## CE 22:4

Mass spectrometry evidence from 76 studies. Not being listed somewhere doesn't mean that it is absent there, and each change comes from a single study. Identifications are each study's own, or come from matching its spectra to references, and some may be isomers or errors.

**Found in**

blood plasma (Homo sapiens) — 15 studies
liver (Mus musculus) — 8 studies
blood plasma (Mus musculus) — 8 studies
blood serum (Homo sapiens) — 3 studies
feces (Homo sapiens) — 3 studies
sciatic nerve (Mus musculus) — 3 studies
subcutaneous adipose tissue (Homo sapiens) — 2 studies
kidney (Mus musculus) — 2 studies
retina (Mus musculus) — 2 studies
bone marrow-derived macrophages (Mus musculus) — 2 studies
blood plasma (Rattus norvegicus) — 2 studies
feces (microbial community with Homo sapiens) — 2 studies
blood plasma (Canis lupus familiaris) — 1 study
17CM98 cells (Canis lupus familiaris) — 1 study
Abram cells (Canis lupus familiaris) — 1 study
Bliley cells (Canis lupus familiaris) — 1 study
C2 cells (Canis lupus familiaris) — 1 study
CML6M cells (Canis lupus familiaris) — 1 study
CMT12 cells (Canis lupus familiaris) — 1 study
CMT27 cells (Canis lupus familiaris) — 1 study
CTAC cells (Canis lupus familiaris) — 1 study
D17 cells (Canis lupus familiaris) — 1 study
DH82 cells (Canis lupus familiaris) — 1 study
Den-HSA cells (Canis lupus familiaris) — 1 study
HMPOS cells (Canis lupus familiaris) — 1 study
Kinsey cells (Canis lupus familiaris) — 1 study
Nike cells (Canis lupus familiaris) — 1 study
OS24 cells (Canis lupus familiaris) — 1 study
OSA8 cells (Canis lupus familiaris) — 1 study
SB cells (Canis lupus familiaris) — 1 study
Tyler1 cells (Canis lupus familiaris) — 1 study
Huh7 cells (Homo sapiens) — 1 study
Huh-7 Lok cells (Homo sapiens) — 1 study
skeletal muscle (Homo sapiens) — 1 study
muscle (Homo sapiens) — 1 study
liver (Homo sapiens) — 1 study
visceral adipose tissue (Homo sapiens) — 1 study
prostate (Homo sapiens) — 1 study
HEK293T cells (Homo sapiens) — 1 study
superior parietal white matter (Homo sapiens) — 1 study
thyroid (Homo sapiens) — 1 study
A375 cells (Homo sapiens) — 1 study
umbilical cord blood plasma (Homo sapiens) — 1 study
aortic valve (Homo sapiens) — 1 study
U2OS cells (Homo sapiens) — 1 study
MCF-7 cells (Homo sapiens) — 1 study
T-47D cells (Homo sapiens) — 1 study
A549 cells (Homo sapiens) — 1 study
MIA PaCa-2 cells (Homo sapiens) — 1 study
Hep3B cells (Homo sapiens) — 1 study
HT-1080 cells (Homo sapiens) — 1 study
adrenal gland (Mus musculus) — 1 study
brain (Mus musculus) — 1 study
skeletal muscle (Mus musculus) — 1 study
testis (Mus musculus) — 1 study
dorsal root ganglion (Mus musculus) — 1 study
heart (Mus musculus) — 1 study
liver tumor (Mus musculus) — 1 study
entorhinal cortex (Mus musculus) — 1 study
primary visual cortex (Mus musculus) — 1 study
ear skin (Mus musculus) — 1 study
blood serum (Mus musculus) — 1 study
heart ventricle (Mus musculus) — 1 study
mPDAC1 cells (Mus musculus) — 1 study
pancreatic tumor cancer cells (Mus musculus) — 1 study
pancreatic cancer cells (Mus musculus) — 1 study
cerebral cortex (Mus musculus) — 1 study
feces (Mus musculus) — 1 study
white adipose tissue (Myotis lucifugus) — 1 study
supraspinatus muscle (Rattus norvegicus) — 1 study
distal colon (Rattus norvegicus) — 1 study
colon (Rattus norvegicus) — 1 study
intestinal neoplasm (Rattus norvegicus) — 1 study

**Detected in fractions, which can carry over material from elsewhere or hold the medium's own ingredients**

corpus luteum, lipid droplets (Bos taurus) — 1 study
SH-SY5Y cells, endolysosomes (Homo sapiens) — 1 study
kidney cortex, mitochondria (Rattus norvegicus) — 1 study

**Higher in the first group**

fibrotic vs mildly diseased section, in tricuspid aortic valve tissue from female patients with fibro-calcific aortic valve disease: 12-fold (n=6)
calcific vs mildly diseased section, in tricuspid aortic valve tissue from female patients with fibro-calcific aortic valve disease: 10-fold (n=6)
calcific vs mildly diseased section, in tricuspid aortic valve tissue from male patients with fibro-calcific aortic valve disease: 4.4-fold (n=8)
calcific vs mildly diseased section, in bicuspid aortic valve tissue from female patients with fibro-calcific aortic valve disease: 8.7-fold (n=4)
calcific vs mildly diseased section, in bicuspid aortic valve tissue from male patients with fibro-calcific aortic valve disease: 4.8-fold (n=4)
acetylated LDL preload vs untreated, in bone marrow-derived macrophages from male C57BL/6J mice: 320-fold (n=4)
TLR3 ligand (48 h) vs untreated, in bone marrow-derived macrophages from male C57BL/6J mice: 18-fold (n=4)
TLR4 ligand (48 h) vs untreated, in bone marrow-derived macrophages from male C57BL/6J mice: 9.3-fold (n=4)
TLR3 ligand (24 h) vs untreated, in bone marrow-derived macrophages differentiated in culture from C57BL/6J mice: quantified only in TLR3 24 h (n=4)
TLR4 ligand (24 h) vs untreated, in bone marrow-derived macrophages differentiated in culture from C57BL/6J mice: quantified only in TLR4 24 h (n=4)
TLR3 ligand (48 h) vs untreated, in bone marrow-derived macrophages differentiated in culture from C57BL/6J mice: 39-fold (n=4)
TLR4 ligand (48 h) vs untreated, in bone marrow-derived macrophages differentiated in culture from C57BL/6J mice: 2.3-fold (n=4)
TLR3 ligand (48 h) vs untreated, in bone marrow-derived macrophages from C57BL/6J mice: 24-fold (n=4)
TLR4 ligand (48 h) vs untreated, in bone marrow-derived macrophages from C57BL/6J mice: 1.8-fold (n=4)
interferon-gamma vs untreated, in bone marrow-derived macrophages from C57BL/6J mice, wild-type: 6.2-fold (n=4)
TLR3 ligand vs untreated, in bone marrow-derived macrophages from C57BL/6J mice, wild-type: 24-fold (n=4)
TLR4 ligand vs untreated, in bone marrow-derived macrophages from C57BL/6J mice, wild-type: 1.7-fold (n=4)
TLR4 ligand plus interferon-gamma vs untreated, in bone marrow-derived macrophages from C57BL/6J mice, wild-type: 14-fold (n=4)
TLR4 ligand plus interferon-gamma vs untreated, in IFNAR knockout cells, in bone marrow-derived macrophages from C57BL/6J mice, IFNAR knockout: 1.8-fold (n=4)
infarct region 24 h after ischemia/reperfusion vs sham control, in left ventricle heart tissue of mice: 8.9-fold (n=6)
infarct region 3 days after ischemia/reperfusion vs sham control, in left ventricle heart tissue of mice: 59-fold (n=6)
infarct region 7 days after ischemia/reperfusion vs sham control, in left ventricle heart tissue of mice: 13-fold (n=6)
border region 24 h after ischemia/reperfusion vs sham control, in left ventricle heart tissue of mice: 4.4-fold (n=6)
border region 3 days after ischemia/reperfusion vs sham control, in left ventricle heart tissue of mice: 60-fold (n=6)
dilated cardiomyopathy vs non-transgenic, both on standard chow, in ventricles of 26-week-old male mice: 1.7-fold (n=7)
alkylglycerol diet vs standard chow, in non-transgenic mice, in ventricles of 26-week-old male mice: 1.9-fold (n=7)
TgLC (tamoxifen-induced LIF) vs TgL control, both fasted, in liver of TgL and TgLC transgenic mice injected with tamoxifen: 14-fold (n=8)
TgLC (tamoxifen-induced LIF) vs TgL control, both fed, in liver of TgL and TgLC transgenic mice injected with tamoxifen: 2.9-fold (n=8)
maternal LPS (12 h) vs vehicle, in liver of female fetuses of C57BL/6JRj mice at gestation day 17: 1.6-fold (n=8)
giredestrant (1 nM, 7 days) vs DMSO, in human MCF-7 breast cancer cells: 1.8-fold (n=4)
palbociclib (200 nM, 7 days) vs DMSO, in human MCF-7 breast cancer cells: 2.7-fold (n=4)
giredestrant plus palbociclib (7 days) vs DMSO, in human MCF-7 breast cancer cells: 13-fold (n=4)
prostate cancer vs adjacent benign tissue, in prostate tissue from prostate cancer patients: 2.3-fold (n=48)
FTD with GRN mutation vs controls, in postmortem superior frontal white matter of human brain: 8.5-fold (n=6)
10 days after rotator cuff tear vs before tear, in left supraspinatus muscle of rats: 3.4-fold (n=5)
palbociclib (200 nM, 7 days) vs DMSO, in human T-47D breast cancer cells: 3.7-fold (n=4)
giredestrant plus palbociclib (7 days) vs DMSO, in human T-47D breast cancer cells: 6.1-fold (n=4)
dimerizer (8 h) vs untreated, in human U2OS osteosarcoma cells expressing Dmr-PERK: 4-fold (n=3)
dimerizer (24 h) vs untreated, in human U2OS osteosarcoma cells expressing Dmr-PERK: 9.2-fold (n=3)

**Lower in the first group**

high-fat diet vs control diet, at 16 weeks, in blood plasma of male C57BL/6 mice: 1.8-fold (n=10)
high-fat diet with placebo vs chow diet, in plasma of C57BL/6J mice from Jackson Laboratory: 4.3-fold (n=3)
high-fat diet with placebo vs chow diet, in plasma of 129S1/SvImJ mice from Jackson Laboratory: 2.1-fold (n=4)
high-fat diet with placebo vs chow diet, in plasma of 129S6/SvEvTac mice from Taconic Farms: 2.3-fold (n=4)
tetracosactide (25 weeks) vs before treatment, in blood plasma of fasted adult Beagle dogs in the tetracosactide study: 2.1-fold (n=6)
alkylglycerol diet vs standard chow, in non-transgenic mice, in blood plasma of 26-week-old female mice: 2-fold (n=11)
alkylglycerol diet vs standard chow, in dilated cardiomyopathy, in blood plasma of 26-week-old male mice: 1.5-fold (n=8)
streptozotocin-induced diabetes (16 weeks) vs non-diabetic vehicle, in blood plasma of adult male FVB/NJ mice: 3-fold (n=6)
TgLC vs TgL mice after tamoxifen, both fasted, in serum of adult mice: 2-fold (n=4)
TLR2 ligand (48 h) vs untreated, in bone marrow-derived macrophages from male C57BL/6J mice: 7.6-fold (n=4)
TLR9 ligand (48 h) vs untreated, in bone marrow-derived macrophages from male C57BL/6J mice: quantified only in untreated (n=4)
TLR4 ligand (48 h) vs no ligand, both preloaded with acetylated LDL, in bone marrow-derived macrophages from male C57BL/6J mice: 2.7-fold (n=4)
TLR9 ligand (48 h) vs no ligand, both preloaded with acetylated LDL, in bone marrow-derived macrophages from male C57BL/6J mice: 1.6-fold (n=4)
TLR2 ligand (48 h) vs untreated, in bone marrow-derived macrophages differentiated in culture from C57BL/6J mice: quantified only in untreated 48 h (n=4)
TLR7 ligand (48 h) vs untreated, in bone marrow-derived macrophages differentiated in culture from C57BL/6J mice: 2.7-fold (n=4)
TLR9 ligand (48 h) vs untreated, in bone marrow-derived macrophages differentiated in culture from C57BL/6J mice: quantified only in untreated 48 h (n=4)
TLR2 ligand (48 h) vs untreated, in bone marrow-derived macrophages from C57BL/6J mice: quantified only in WT untreated (n=4)
TLR9 ligand (48 h) vs untreated, in bone marrow-derived macrophages from C57BL/6J mice: 2.7-fold (n=4)
interferon-gamma vs untreated, in IFNAR knockout cells, in bone marrow-derived macrophages from C57BL/6J mice, IFNAR knockout: 1.9-fold (n=4)
TLR4 ligand vs untreated, in IFNAR knockout cells, in bone marrow-derived macrophages from C57BL/6J mice, IFNAR knockout: quantified only in untreated (n=4)
LPS plus IFNγ vs untreated, in bone marrow-derived macrophages from mice: 17-fold (n=4)
fish oil vs no fish oil, with tumor, in distal colon of rats: 11-fold (n=3)
exclusive enteral nutrition diet vs omnivore diet, in stool of healthy adult volunteers: 2.3-fold (n=10)
vegan diet vs omnivore diet, in stool of healthy adult volunteers: 4-fold (n=8)
Fads2 knockout vs wild type, in kidney of 8-10 week old male C57BL/6J mice: 12-fold (n=3)
Fads2 knockout vs wild type, in liver of 8-10 week old male C57BL/6J mice: 9.5-fold (n=3)
trans-fatty-acid vs cis-fatty-acid high-fat diet, in liver of Ldlr-/- mice: 3.4-fold (n=10)
alpha-eleostearic acid (50 uM, 24 h) vs vehicle, in RPMI, in mouse pancreatic ductal adenocarcinoma mPDAC1 cells cultured in RPMI: 1.6-fold (n=3)
lipid-depleted vs lipid-replete serum, in RPMI, in KrasG12D; Trp53-null mouse pancreatic ductal adenocarcinoma cells (mPDAC1) cultured in RPMI-1640: 16-fold (n=3)
lipid-depleted vs lipid-replete serum, in TIFM, in KrasG12D; Trp53-null mouse pancreatic ductal adenocarcinoma cells (mPDAC1) cultured in TIFM: 3.1-fold (n=3)
lipid-depleted vs lipid-replete serum, in TIFM + arginine, in KrasG12D; Trp53-null mouse pancreatic ductal adenocarcinoma cells (mPDAC1) cultured in TIFM supplemented with 1.149 mM arginine: 2.2-fold (n=3)
Fads2 knockout vs wild type, in skeletal muscle of 8-10 week old male C57BL/6J mice: 5.4-fold (n=3)
3 days after induction of differentiation vs preadipocytes, in primary human subcutaneous white preadipocytes expanded in culture and differentiated into adipocytes: 3.2-fold (n=3)
GNB1 siRNA knockdown vs negative control siRNA, in differentiated human subcutaneous adipocytes from cultured primary preadipocytes: 1.7-fold (n=3)

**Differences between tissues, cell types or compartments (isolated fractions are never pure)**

infarct vs remote region 3 days after ischemia/reperfusion, in left ventricle heart tissue of mice: 5.7-fold higher (n=6)
infarct vs remote region 7 days after ischemia/reperfusion, in left ventricle heart tissue of mice: 7.9-fold higher (n=6)